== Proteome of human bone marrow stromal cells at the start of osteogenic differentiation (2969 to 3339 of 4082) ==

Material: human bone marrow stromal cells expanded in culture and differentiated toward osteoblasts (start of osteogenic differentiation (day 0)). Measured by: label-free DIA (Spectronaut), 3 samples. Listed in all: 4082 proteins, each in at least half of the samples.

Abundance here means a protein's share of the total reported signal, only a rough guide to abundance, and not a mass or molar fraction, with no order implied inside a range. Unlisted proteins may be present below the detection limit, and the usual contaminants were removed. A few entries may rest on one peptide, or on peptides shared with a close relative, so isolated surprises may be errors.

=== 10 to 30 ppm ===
  ABCB6
  ABCD1
  ACAD11
  ACOX1
  ADAM17
  ADGRL2
  ADI1
  ADNP
  ADO
  AEBP1
  AGTRAP
  AKR1B10
  AKT3
  ALG6
  ALOX15B
  ANAPC1
  ANKHD1
  ANKRD17
  AP1S1
  APBB1IP
  APOOL
  AQR
  ARAF
  ARFGAP2
  ARFIP2
  ARHGAP10
  ARHGAP31
  ARHGEF10
  ARHGEF6
  ARIH2
  ARL2
  ARMC10
  ARMC8
  ARSA
  ATP1B1
  ATP6AP2
  ATP6V1G1
  ATPAF1
  AUP1
  AXL
  BANF1
  BCAP29
  BCAR1
  BCAT2
  BCL2L1
  BIN1
  BIRC6
  BLOC1S2
  BTN3A3/BTN3A1/BTN3A2
  C1orf198
  C3
  CAB39
  CAMK2G
  CAPN5
  CARMIL1
  CASP6
  CBX1
  CCNY
  CCZ1B/CCZ1
  CD2BP2
  CDC23
  CDCP1
  CDIPT
  CDK17
  CERT1
  CHAMP1
  CHID1
  CIAO1
  CIAO2A
  CIAO2B
  CLASP1
  CLIP2
  CMTR1
  COG3
  COIL
  COX5A
  CPNE8/CPNE9/CPNE5
  CREB1
  CRIM1
  CSRP2
  CSTF2
  CTBS
  CTIF
  CUX1
  CWC22
  CYB5A
  CYP2U1
  DAG1
  DCAF7
  DCUN1D1
  DDI2
  DDX20
  DDX54
  DHX16
  DPM1
  DUSP3
  DYNC2H1
  ECI2
  EFR3A
  EGLN1
  EHBP1
  EHBP1L1
  EHD3
  EIF2B2
  EIF4E2
  ELOVL1
  ELP2
  EOGT
  ETFDH
  EXOSC6
  FAHD1
  FAHD2A
  FAM91A1
  FAR1
  FBXO22
  FBXO30
  FDFT1
  FMNL3
  FRMD6
  FXR2
  GBP1
  GBP2
  GCDH
  GEMIN4
  GFM2
  GGCT
  GGPS1
  GGT7
  GIGYF2
  GLIPR2
  GLMN
  GLUL
  GNPDA2
  GOLGB1
  GPX7
  GRAMD2B
  GRSF1
  GSTT1
  GSTZ1
  H1-10
  HDDC2
  HDGFL3
  HGFAC
  HOMER3
  HSDL1
  HSPA4L
  HTT
  ILKAP
  IMPACT
  INPP5K
  INTS11
  INTS3
  INTS4
  ISOC2
  ITCH
  ITGA4
  ITGA7
  JAGN1
  JAK1
  JMJD6
  KATNAL1
  KCTD21/KCTD1
  KDM1A
  KIDINS220
  KIF13A
  KIF1C
  KIF23
  KLHL22
  LACTB2
  LAMA4
  LANCL2
  LCMT1
  LEPROT
  LGALS8
  LLGL1
  LPAR1
  LPCAT4
  LRBA
  LRRFIP2
  MAN1A2
  MCM4
  MECR
  METAP1
  MGST1
  MOV10
  MOXD1
  MPG
  MPHOSPH8
  MPPE1
  MRPL3
  MRPL47
  MRPS18B
  MRPS35
  MRPS9
  MSMO1
  MT-ND5
  MTIF2
  MTMR14
  MTR
  MTSS2
  MTX2
  MVK
  MYD88
  NAA10
  NADK2
  NAXD
  NDUFA5
  NDUFB3
  NDUFS8
  NEDD8
  NES
  NEXN
  NFATC4
  NFIC
  NFU1
  NIPSNAP1
  NLE1
  NOL11
  NPR2
  NUBP2
  NUDT1
  NUFIP2
  NUMB
  NUP62
  ODR4
  OPLAH
  OSMR
  OTUD4
  OTUD6B
  PACSIN3
  PCM1
  PCNP
  PDCL3
  PDE4DIP
  PDHX
  PDPR
  PDS5A
  PDZD8
  PEAK1
  PEX13
  PEX16
  PEX19
  PIK3C3
  PIN1
  PKD2
  PKN2
  PLEKHF1
  PLEKHG2
  PLPP1
  PLXDC2
  PNO1
  POLDIP3
  POLR2A
  POP1
  PPP3CB
  PRKAB1
  PRKACB
  PRKCI
  PRKG1
  PRP4K
  PRRX1
  PRUNE2
  PSMD10
  PSME4
  PTGR3
  PUS7
  QNG1
  RAB35
  RAB8A
  RABEP1
  RABEP2
  RALGPS2
  RANBP9
  RBBP7
  RBKS
  RBM12B
  RIGI
  RNF14
  RNF25
  RPAP3
  RRM2B
  RRP1
  SARS2
  SBF2
  SCPEP1
  SCRN2
  SEMA3C
  SEPTIN8
  SERINC1
  SERPINB2
  SF3B6
  SH3GLB2
  SLC20A1
  SMARCA1
  SMARCE1
  SMTN
  SMYD5
  SNAP23
  SNRPC
  SNW1
  SNX8
  SOD2
  SPATA20
  SPIRE1
  SPNS1
  SPR
  SRC
  SRGAP1
  SSH1
  SSH3
  SUGP2
  SYNJ2
  TACO1
  TAPBP
  TBC1D1
  TBC1D10A
  TBC1D23
  TBC1D24
  TBC1D2B
  TBC1D5
  TCF25
  TCOF1
  TEAD1
  TEP1
  THADA
  TLE3
  TLK2/TLK1
  TMED2
  TMEM192
  TOMM34
  TOMM40
  TPRKB
  TRAM2
  TRIM21
  TRIM26
  TRIM32
  TRMT1
  TRMT10C
  TSNAX
  TTC28
  TTC39B
  TUBB1
  TXNRD2
  TYMP
  UBAC1
  UBR1
  UFSP2
  UHRF1
  ULK3
  UQCC1
  USP24
  UTP14A
  VCPIP1
  VPS26C
  VPS37A
  VRK2
  VWA5A
  VWA8
  WASF3
  WBP2
  WDR3
  WDR36
  WDR47
  WDR7
  WDR91
  WNT5A
  XIRP1
  XPO6
  XPR1
  ZC3H4
  ZNF638